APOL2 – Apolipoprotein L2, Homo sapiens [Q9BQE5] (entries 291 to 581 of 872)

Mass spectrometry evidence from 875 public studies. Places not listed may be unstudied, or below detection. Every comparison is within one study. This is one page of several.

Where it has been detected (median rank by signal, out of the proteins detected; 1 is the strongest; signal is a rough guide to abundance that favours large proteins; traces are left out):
fibroblastic foci [rank 1600 of 2700 (1 study)]
bile duct [rank 2100 of 4600 (1 study)]
SEM cells [rank 2800 of 8100 (1 study)]
CD8+ T cells [rank 1700 of 2900 (1 study)]
monocyte-derived dendritic cells [rank 1400 of 2100 (1 study)]
skin fibroblasts [rank 2000 of 4300 (8 studies, middle half 1300 to 2200)]
cytotrophoblast progenitor cells [rank 1700 of 2900 (1 study)]
umbilical vein endothelial cells [rank 2400 of 5900 (3 studies, 1800 to 4200)]
breast [rank 2600 of 6600 (2 studies, 2200 to 2900)]
middle temporal gyrus [rank 1800 of 3200 (1 study)]
Huh7 cells [rank 2700 of 7400 (9 studies, middle half 2000 to 3500)]
JSQ-3 cells [rank 1800 of 3300 (1 study)]
VL-17A cells [rank 2500 of 6100 (1 study)]
ovarian clear cell carcinoma cells [rank 2500 of 6100 (1 study)]
liver endothelial cells [rank 2900 of 8400 (1 study)]
SNU-C5 cells [rank 2800 of 8000 (1 study)]
T-ALL cells [rank 2800 of 7500 (1 study)]
small airway [rank 1600 of 2600 (1 study)]
DLD-1 cells [rank 2200 of 4600 (7 studies, 600 to 4000)]
olfactory bulb [rank 1700 of 2700 (1 study)]
left atrium [rank 2300 of 5300 (1 study)]
SET-2 cells [rank 2500 of 5900 (1 study)]
A549-hACE2 cells [rank 2600 of 6700 (1 study)]
giant cell tumor of bone cells [rank 2700 of 7000 (1 study)]
premotor cortex [rank 2000 of 3700 (1 study)]
right atrium [rank 2300 of 5200 (2 studies, 2100 to 2600)]
retina [rank 2100 of 4100 (2 studies, 1100 to 3100)]
mobilized peripheral blood CD34+ cells [rank 3000 of 8300 (1 study)]
Burkitt lymphoma tumor [rank 2300 of 4900 (1 study)]
patient-derived tumoroids [rank 2700 of 6600 (1 study)]
HSC-6 cells [rank 1900 of 3200 (1 study)]
left ventricle [rank 2300 of 5000 (5 studies, 2100 to 2700)]
PNT1A cells [rank 2400 of 5300 (1 study)]
parietal cortex [rank 2000 of 3700 (1 study)]
NUGC-4 cells [rank 1600 of 2300 (1 study)]
A549-hACE2 cells (Homo sapiens with Severe acute respiratory syndrome coronavirus 2) [rank 2700 of 6700 (1 study)]
skull [rank 2100 of 4200 (2 studies, 1500 to 2800)]
cultured breast cell line [rank 2800 of 6900 (1 study)]
H4 neuroglioma cells [rank 1900 of 3500 (1 study)]
EBC-1 cells [rank 2300 of 5000 (2 studies, 1800 to 2800)]
Huh7 cells (Homo sapiens with MERS coronavirus) [rank 2700 of 6900 (1 study)]
myotubes [rank 2000 of 3700 (2 studies, 1100 to 2900)]
GAMG cells [rank 2800 of 7000 (2 studies, 1500 to 4000)]
TEX cells [rank 2700 of 6800 (1 study)]
HMy2.C1R cells [rank 2900 of 7700 (1 study)]
colorectal adenoma [rank 2600 of 6300 (2 studies, 2000 to 3300)]
DKFZ-BT66 cells [rank 2500 of 5700 (1 study)]
HEK293 Flp-In cells [rank 3100 of 8400 (1 study)]
PANC-1 cells [rank 2900 of 7200 (4 studies, 2200 to 3700)]
HaCaT cells (Homo sapiens with Human alphaherpesvirus 1) [rank 2700 of 6600 (1 study)]
U1 cells (Homo sapiens with Human immunodeficiency virus 1) [rank 2700 of 6400 (1 study)]
right atrial appendage [rank 2100 of 3900 (1 study)]
cerebellum [rank 2100 of 3800 (3 studies, 1900 to 2700)]
Huh7 cells (Homo sapiens with Severe acute respiratory syndrome coronavirus 2) [rank 2600 of 5900 (2 studies, 1900 to 3300)]
HUVEC-CS cells [rank 2600 of 5900 (1 study)]
HPAC cells [rank 2200 of 4300 (2 studies, 1600 to 2800)]
iris [rank 1800 of 2800 (1 study)]
MCF7 and T47D cells [rank 3000 of 7400 (1 study)]
colon [rank 2300 of 4400 (5 studies, 1800 to 2800)]
thoracic aorta [rank 2900 of 6800 (1 study)]
iPSC-derived midbrain dopaminergic neurons [rank 2900 of 6800 (2 studies, 2600 to 3100)]
aortic endothelial cells [rank 2700 of 6100 (2 studies, 1400 to 4000)]
GSC456 glioblastoma stem cells [rank 2900 of 7000 (1 study)]
Purkinje cells [rank 2000 of 3400 (1 study)]
SU.86.86 cells [rank 3100 of 7900 (1 study)]
pelvis [rank 2600 of 5400 (1 study)]
CuFi-5 cells [rank 2100 of 3700 (1 study)]
meninges [rank 2000 of 3100 (1 study)]
lung endothelial cells [rank 3200 of 8500 (1 study)]
endothelial colony forming cells [rank 3200 of 8300 (1 study)]
RH36 cells [rank 2300 of 4300 (1 study)]
muscle-tendon tissue [rank 1900 of 3000 (1 study)]
soleus muscle [rank 2400 of 4700 (2 studies, 1800 to 3000)]
HaCaT cells [rank 3100 of 7500 (4 studies, 1400 to 3300)]
ChiPS4 cells [rank 2200 of 3900 (1 study)]
Caco-2 cells (Homo sapiens with Severe acute respiratory syndrome coronavirus 2) [rank 2900 of 6300 (2 studies, 2300 to 3400)]
T47D cells [rank 3000 of 6900 (1 study)]
NALM-6 cells [rank 3300 of 8100 (1 study)]
KG-1 cells [rank 2800 of 6000 (1 study)]
mammary xenograft tumor (Homo sapiens with Mus musculus) [rank 3300 of 8100 (1 study)]
HFFF2 cells [rank 3000 of 6700 (1 study)]
peripheral blood mononuclear cells [rank 2900 of 6300 (3 studies, 2000 to 4100)]
organotypic epidermis [rank 3000 of 6700 (1 study)]
HFFF-TERT fibroblasts [rank 3100 of 6900 (2 studies, 2700 to 3400)]
leukemic stem/progenitor cells [rank 3300 of 7800 (1 study)]
kidney endothelial cells [rank 3400 of 8500 (1 study)]
tonsil [rank 2600 of 5000 (1 study)]
PSN1 cells [rank 3500 of 8900 (1 study)]
mature monocyte-derived dendritic cells (Homo sapiens with human herpesvirus 1) [rank 2300 of 3800 (1 study)]
NB1 cells [rank 3400 of 8300 (2 studies, 2100 to 4700)]
kidney [rank 2100 of 3200 (5 studies, 880 to 2600)]
HT-1080 cells [rank 2600 of 5000 (5 studies, 1200 to 2900)]
glioma stem cells [rank 3400 of 8500 (2 studies, 3300 to 3600)]
cardiac endothelial cells [rank 3400 of 8400 (1 study)]
epithelial cells [rank 2000 of 2900 (1 study)]
EA.hy926 cells [rank 3300 of 7900 (2 studies, 2800 to 3800)]
AMO-1 cells [rank 2700 of 5300 (1 study)]
endothelial cells [rank 2500 of 4300 (1 study)]
Caki-1 cells [rank 2200 of 3400 (1 study)]
colorectal tumor [rank 2300 of 3600 (4 studies, 1200 to 3200)]
LM3 cells [rank 2800 of 5300 (1 study)]
pancreas [rank 3000 of 6300 (2 studies, 2800 to 3200)]
mature monocyte-derived dendritic cells [rank 2300 of 3800 (1 study)]
fibroblasts (Homo sapiens with human cytomegalovirus) [rank 3100 of 6600 (1 study)]
gastric cancer cell lines [rank 3300 of 7500 (1 study)]
RERF-LC-KJ cells [rank 2200 of 3300 (1 study)]
internal thoracic artery endothelial cells [rank 2100 of 3000 (1 study)]
MFM223 and MDA-MB-231 cells [rank 3200 of 6900 (1 study)]
pancreatic cancer cells [rank 2800 of 5100 (2 studies, 2200 to 3300)]
THP-1 macrophages [rank 2900 of 5500 (3 studies, 2200 to 4800)]
temporal lobe [rank 2400 of 3800 (1 study)]
MDA-MB-231 cells [rank 3300 of 7300 (8 studies, middle half 2900 to 4000)]
urinary bladder [rank 2600 of 4600 (1 study)]
HMEC-1 cells [rank 2200 of 3300 (1 study)]
HFFF-TERT fibroblasts (Homo sapiens with Vaccinia virus) [rank 3200 of 6900 (2 studies, 3000 to 3500)]
AML cells [rank 3000 of 6000 (1 study)]
OMM2.5 cells [rank 2300 of 3400 (1 study)]
neutrophils [rank 2800 of 5000 (1 study)]
vertebra [rank 3000 of 5700 (1 study)]
colon mucosa [rank 2700 of 4600 (2 studies, 2500 to 2900)]
Jurkat cells [rank 3400 of 7500 (9 studies, middle half 2600 to 3900)]
Capan-2 cells [rank 2800 of 4900 (1 study)]
Huh7 cells (Homo sapiens with SARS coronavirus) [rank 3200 of 6500 (1 study)]
MEG-01 cells [rank 3400 of 7300 (2 studies, 1900 to 4800)]
NCI-H2030 cells [rank 3000 of 5600 (2 studies, 2600 to 3300)]
HSMM-C3 cells [rank 2500 of 4100 (1 study)]
HL-60 cells [rank 3000 of 5500 (2 studies, 2500 to 3400)]
stratum corneum [rank 2400 of 3500 (1 study)]
OVCAR-3 cells [rank 3700 of 8700 (2 studies, 2000 to 5400)]
prostate cancer cells [rank 3600 of 8400 (2 studies, 1600 to 5700)]
dermal microvascular endothelial cells [rank 3300 of 6700 (2 studies, 2600 to 3900)]
QBI-293 cells [rank 3300 of 7000 (1 study)]
SK-MEL-147 cells [rank 3600 of 8000 (1 study)]
HFFF-TERT fibroblasts (Homo sapiens with Human betaherpesvirus 5) [rank 3400 of 7000 (2 studies, 2800 to 3900)]
placenta barrier model [rank 3400 of 7000 (1 study)]
LPS141 cells [rank 3300 of 6600 (1 study)]
Hep3B2.1-7 cells [rank 3300 of 6600 (1 study)]
293T cells (Homo sapiens with Severe acute respiratory syndrome coronavirus 2) [rank 3500 of 7600 (1 study)]
LNCaP AI cells [rank 3300 of 6700 (1 study)]
KM12 cells [rank 2700 of 4300 (1 study)]
colon organoids [rank 3400 of 6800 (1 study)]
blood neutrophils [rank 2500 of 3700 (4 studies, 1700 to 3200)]
MCF10A cells [rank 3500 of 7300 (4 studies, 2500 to 4200)]
293T cells [rank 3600 of 7600 (1 study)]
A549 cells (Homo sapiens with Human adenovirus C serotype 5) [rank 3100 of 5600 (1 study)]
kidney tubulointerstitium [rank 3400 of 6800 (1 study)]
BT40 cells [rank 2800 of 4600 (1 study)]
intestinal epithelial cell monolayers [rank 3100 of 5500 (1 study)]
K562 cells [rank 3500 of 6900 (8 studies, middle half 2600 to 4200)]
NCI-H929 cells [rank 3800 of 8500 (1 study)]
OKF6/TERT1 cells [rank 2700 of 4100 (1 study)]
U-87 MG cells [rank 3700 of 7900 (2 studies)]
hippocampal graft (Homo sapiens with Mus musculus) [rank 3600 of 7600 (1 study)]
T-REx-293 cells [rank 3900 of 8900 (1 study)]
H441 cells [rank 3600 of 7600 (3 studies, 1200 to 4000)]
A375R cells [rank 3100 of 5600 (1 study)]
brain organoids (Homo sapiens with Oropouche virus) [rank 3000 of 5200 (1 study)]
exocrine pancreas [rank 3200 of 5800 (2 studies, 3000 to 3400)]
cerebral organoids [rank 3500 of 6900 (2 studies, 2800 to 4200)]
MCF7 cells [rank 3700 of 7800 (11 studies, middle half 3300 to 4100)]
blood outgrowth endothelial cells [rank 3900 of 8300 (1 study)]
induced pluripotent stem cells [rank 3800 of 8000 (5 studies, 2900 to 5000)]
A2780 cells [rank 3600 of 7300 (1 study)]
SW480 cells [rank 3900 of 8200 (4 studies, 2300 to 5000)]
monocytes [rank 2700 of 3900 (1 study)]
carotid atherosclerotic plaque [rank 2900 of 4400 (1 study)]
WM239A cells [rank 3600 of 7200 (1 study)]
SCC13 cells [rank 2800 of 4400 (1 study)]
differentiated neural progenitor cells [rank 3300 of 5900 (1 study)]
white matter [rank 3600 of 6900 (1 study)]
MDA-MB-468 cells [rank 4100 of 8800 (2 studies, 2700 to 5400)]
HEK293T cells [rank 3700 of 7300 (10 studies, middle half 3600 to 4400)]
embryonic stem cells [rank 4200 of 9300 (2 studies, 3400 to 4900)]
BeWo b30 cells [rank 2800 of 4000 (1 study)]
prostate cancer organoids [rank 3700 of 7100 (1 study)]
embryoid bodies [rank 4300 of 9500 (1 study)]
SK-N-SH cells (Homo sapiens with Severe acute respiratory syndrome coronavirus 2) [rank 3000 of 4600 (1 study)]
stem cell-derived islets [rank 3000 of 4700 (1 study)]
MIA PaCa-2 cells [rank 3600 of 6500 (6 studies, 2500 to 5500)]
iPSC-derived endothelial cells [rank 3700 of 6700 (1 study)]
limbal epithelial stem cells [rank 2900 of 4100 (1 study)]
HK-2 cells (Homo sapiens with Severe acute respiratory syndrome coronavirus 2) [rank 2900 of 4300 (1 study)]
PC-3 cells [rank 3900 of 7500 (5 studies, 3000 to 6000)]
AsPC-1 cells [rank 3700 of 6700 (1 study)]
CD4+CCR6+ T cells [rank 3200 of 5000 (1 study)]
pelvis bone marrow [rank 3400 of 5500 (1 study)]
PEO1 cells [rank 3600 of 6300 (1 study)]
UT-7 cells [rank 3500 of 5900 (1 study)]
RKO cells [rank 3900 of 7300 (3 studies, 2300 to 3900)]
medulloblastoma [rank 4000 of 7700 (2 studies, 3200 to 4900)]
A673 cells [rank 3500 of 5900 (2 studies, 3500 to 3600)]
H1299 cells [rank 4000 of 7500 (2 studies, 3300 to 4700)]
A375 cells [rank 3600 of 6000 (7 studies, 2200 to 4100)]
iPSC-derived microglia [rank 3700 of 6500 (3 studies, 1600 to 4200)]
fibroblasts (Homo sapiens with Murine respirovirus) [rank 4000 of 7300 (1 study)]
H460 cells [rank 3800 of 6500 (1 study)]
THP-1 cells (Homo sapiens with Semliki Forest virus) [rank 3300 of 4900 (1 study)]
KM12C cells [rank 3900 of 6800 (1 study)]
2-cell embryo [rank 3700 of 6100 (1 study)]
peripheral blood leukemia cells [rank 3500 of 5500 (1 study)]
NCI-H23 cells [rank 3700 of 6100 (2 studies, 2400 to 5100)]
HCT-15 cells [rank 3700 of 5900 (2 studies, 3500 to 3900)]
HEK293 cells [rank 4100 of 7100 (22 studies, middle half 2700 to 4600)]
iPSC-derived midbrain progenitor cells [rank 3900 of 6700 (1 study)]
articular chondrocytes [rank 4100 of 7200 (1 study)]
brain endothelial cells [rank 4500 of 8500 (1 study)]
skin organoid epidermis [rank 4100 of 7100 (1 study)]
sperm [rank 4000 of 6800 (2 studies, 3200 to 4900)]
skin tumor [rank 4000 of 6500 (1 study)]
OVCAR-8 cells [rank 3900 of 6000 (1 study)]
TT cells [rank 4500 of 8100 (1 study)]
SK-MEL-2 cells [rank 4100 of 6600 (1 study)]
MelJuSo cells [rank 4200 of 6700 (1 study)]
colon goblet cells [rank 4200 of 6800 (1 study)]
cancer cell lines [rank 4200 of 6600 (1 study)]
22Rv1 cells [rank 4400 of 7300 (1 study)]
iPSC-derived cardiomyocytes [rank 4000 of 6000 (3 studies, 2000 to 6200)]
HAP1 cells [rank 4700 of 8100 (4 studies, 2200 to 5900)]
KBM-7 cells [rank 4600 of 7500 (1 study)]
LS180 cells [rank 5500 of 11000 (1 study)]
choroid plexus organoids [rank 4200 of 6300 (1 study)]
SH-SY5Y cells [rank 4900 of 8400 (5 studies, 2400 to 5000)]
KYSE-270 cells [rank 4800 of 8300 (1 study)]
enteroids [rank 4200 of 6300 (1 study)]
HCT116 cells [rank 4900 of 8400 (4 studies, 4600 to 5800)]
U937 cells [rank 4500 of 6800 (2 studies, 4300 to 4600)]
SKM-1 cells [rank 4200 of 6000 (1 study)]
medulloblastoma tumor [rank 5000 of 8300 (1 study)]
HT-29 cells [rank 5000 of 8300 (4 studies, 3500 to 5300)]
iPSC-derived neural cells [rank 5000 of 8300 (1 study)]
LNCaP cells [rank 4500 of 6600 (3 studies, 310 to 5400)]
TIG-3 cells [rank 4500 of 6700 (1 study)]
THP-1 cells [rank 4500 of 6600 (2 studies, 4200 to 4900)]
SW620 cells [rank 4800 of 7300 (2 studies, 4700 to 4900)]
Flp-In T-REx 293 cells [rank 5100 of 8300 (1 study)]
THP-1 macrophages (Homo sapiens with Vaccinia virus) [rank 4900 of 7200 (1 study)]
LM2 cells [rank 5100 of 7400 (1 study)]
Merkel cell carcinoma xenograft tumor (Homo sapiens with Mus musculus) [rank 6400 of 11000 (1 study)]
lentoid bodies [rank 6100 of 8700 (1 study)]

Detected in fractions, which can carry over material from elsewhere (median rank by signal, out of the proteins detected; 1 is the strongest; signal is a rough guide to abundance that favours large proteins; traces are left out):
P493-6 cells, membranes [rank 130 of 2700 (1 study)]
vascular smooth muscle cells, extracellular vesicles [rank 350 of 3900 (1 study)]
glioblastoma cells, mitochondria-associated membranes [rank 720 of 7500 (1 study)]
umbilical vein endothelial cells, mitochondria (Homo sapiens with Acinetobacter baumannii) [rank 500 of 2600 (1 study)]
liver, microsomes [rank 610 of 3800 (1 study)]
HEK293T cells, REEP5-positive ER membrane vesicles [rank 650 of 3700 (1 study)]
NCI-H358 cells in decellularized lung scaffold, extracellular matrix extract (Homo sapiens with Rattus norvegicus) [rank 620 of 3000 (1 study)]
HEK293T cells, SEC61b-positive ER membrane vesicles [rank 470 of 1700 (1 study)]
liver, low-speed pellet [rank 860 of 3600 (1 study)]
IMR-90 cells, insoluble fraction [rank 1400 of 7300 (1 study)]
engineered vascular tissue, soluble extract [rank 1500 of 8100 (1 study)]
fibroblasts, organelles (Homo sapiens with Murine respirovirus) [rank 1400 of 6700 (1 study)]
cerebral cortex, microvessels [rank 1400 of 6100 (1 study)]
A549 cells, late endosomes (Homo sapiens with Influenza A virus) [rank 1700 of 7200 (1 study)]
metastatic melanoma tissue, extracellular vesicles [rank 1500 of 6000 (1 study)]
spinal cord, synaptoneurosomes [rank 1500 of 5500 (1 study)]
IMR-90 cells, soluble fraction [rank 1800 of 7100 (1 study)]
A549 cells, early endosomes (Homo sapiens with Influenza A virus) [rank 1800 of 7400 (1 study)]

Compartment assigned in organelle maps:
endoplasmic reticulum (UniProt gives cytoplasm) [MRC-5 cells, HEK293 cells]

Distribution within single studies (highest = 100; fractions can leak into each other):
kidney cancer cell lines 100, central nervous system cancer cell lines 66, upper aerodigestive tract cancer cell lines 47, urinary tract cancer cells 39, down to haematopoietic and lymphoid cancer cell lines 11
hCMEC/D3 cells crude membranes 100, HBMEC/ciB cells crude membranes 76, hCMEC/D3 cells plasma membrane 61, HBMEC/ciB cells plasma membrane 47
BT-549 cells 100, HCC70 cells 96, SK-BR-3 cells 93, HCC1937 cells 61, down to MCF7 cells 30
MDA-MB-157 cells 100, BT-20 cells 70, HCC1419 cells 69, SUM149PT cells 66, down to MCF7 cells 34
BT-549 cells 100, MDA-MB-468 cells 81, MDA-MB-453 cells 70, HCC1937 cells 61, down to HCC2157 cells 34
hepatic stellate cells 100, hepatocytes 85, liver sinusoidal endothelial cells 31, Kupffer cells 19
foreskin fibroblasts 100, induced pluripotent stem cells 22, embryoid bodies 11
RKO cells 100, induced pluripotent stem cells 82, HT-29 cells 57
foreskin fibroblasts 100, embryonic stem cells 34, embryoid bodies 28
foreskin fibroblasts 100, embryoid bodies 45, embryonic stem cells 39
A-498 cells 100, Caki-2 cells 71, ACHN cells 40, Caki-1 cells 24
KG-1a cells 100, SD-1 cells 93, SET-2 cells 78, KG-1 cells 61, down to MV4-11 cells 4
SK-MEL-3 cells 100, G-361 cells 94, RPMI-7951 cells 35, SK-MEL-1 cells 21, down to A375 cells 4
TALL-104 cells 100, COG-LL-356h cells 63, CCRF-SB cells 58, DND-41 cells 57, down to TMD5 cells 18
SU.86.86 cells 100, TT cells 42, KYSE-270 cells 30, COR-L24 cells 5
HUVEC 100, iPSC-derived endothelial cells 27, induced pluripotent stem cells 10
CAL-33 cells 100, Jurkat cells 43, HEK293T cells 21, SK-N-AS cells 13
adipocytes 100, white adipose tissue 82, stromal vascular fraction 42
RPE1 cells 100, U2OS cells 92, HEK293T cells 25, HCT116 cells 17
SNU-387 cells 100, HLF cells 47, HLE cells 40, PH5CH hepatocytes 36, down to HuH-6 cells 3
NCI-H1975 cells 100, LPS141 cells 60, Jurkat cells 57, NCI-H2030 cells 53, down to SK-MEL-147 cells 15
SW1990 cells 100, HPAC cells 56, PANC-1 cells 48, AsPC-1 cells 37, down to Panc 10.05 cells 31
SNU-387 cells 100, PH5CM-LTb1 cells 59, PH5CH-LTm cells 56, HLF cells 47, down to Huh-6 cells 3
GIN28 cells 100, GIN8 cells 73, GIN31 cells 31, astrocytes 14
GIN28 cells membranes 100, GIN8 cells membranes 85, GIN31 cells membranes 40, astrocytes membranes 13
JHOC-5 cells 100, SK-OV-3 cells 80, KURAMOCHI cells 22, CaOV3 cells 11, down to IGROV1 cells 6
fractions of HEK293T cells: REEP5-positive ER membrane vesicles 100, microsomes 15, whole 8
fractions of HEK293T cells: SEC61b-positive ER membrane vesicles 100, microsomes 25, whole 13

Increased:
PeS-9 (4 µM, 48 h) vs DMSO vehicle — human 22Rv1 prostate cancer cells — quantified only in PeS-9 48 h (n=3)
riboflavin-deficient vs 1 µM riboflavin medium, 144 h — human A375 melanoma cells — 1.7× (n=5)
actinomycin D + nutlin-3a vs untreated — human A549 lung carcinoma cells (lysate) — 4.5× (n=3)
PR8 wild-type influenza A virus infection vs mock — human A549 cells — 3× (n=6)
NS1 G184R vs NS1 G184 virus (F103/M106 background) — human A549 cells — 3.2× (n=6)